== APZ42_018777, Glutamine gamma-glutamyltransferase K in Daphnia magna ==

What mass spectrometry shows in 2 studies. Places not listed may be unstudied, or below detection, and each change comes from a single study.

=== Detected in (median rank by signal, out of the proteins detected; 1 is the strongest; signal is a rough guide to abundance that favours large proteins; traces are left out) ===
• whole organism  no. 250 of 2300 (1 study)
• whole body  no. 490 of 4400 (1 study)
• gut  no. 1600 of 5000 (1 study)